Schizosaccharomyces pombe SPBC23E6.01c – Uncharacterized RNA-binding protein C23E6.01c [O60176]

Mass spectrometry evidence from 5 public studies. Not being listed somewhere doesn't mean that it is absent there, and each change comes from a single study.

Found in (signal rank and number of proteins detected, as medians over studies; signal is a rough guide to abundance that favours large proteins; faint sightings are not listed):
  cultured cells  no. 1200 of 3000 (2 studies, 920 to 1400)

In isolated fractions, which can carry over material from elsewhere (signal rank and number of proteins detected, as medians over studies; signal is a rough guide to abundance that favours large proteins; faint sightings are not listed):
  cultured cells, culture medium  no. 650 of 2800 (1 study)

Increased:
  fission yeast p41-nmt1:slp1 cells grown in EMM | thiamine (4 h, slp1 repression) vs 0 h | 1.6× (n=4)
  fission yeast p41-nmt1:slp1 cells grown in EMM | thiamine (5 h, slp1 repression) vs 0 h | 1.6× (n=4)
  fission yeast p41-nmt1:slp1 cells grown in EMM | thiamine (6 h, slp1 repression) vs 0 h | 1.6× (n=4)
  Schizosaccharomyces pombe whole-cell lysates | phosphate-free medium for 4 h vs before starvation | 1.9×
  Schizosaccharomyces pombe whole-cell lysates | phosphate-free medium for 8 h vs before starvation | 3.4×
  Schizosaccharomyces pombe whole-cell lysates | phosphate-free medium for 12 h vs before starvation | 4.4×
  Schizosaccharomyces pombe whole-cell lysates | phosphate-free medium for 24 h vs before starvation | 5.2×
  culture medium of Schizosaccharomyces pombe cells grown in defined synthetic medium for 12 h | phosphate starvation for 12 h vs phosphate-replete medium | 1.7× (n=3)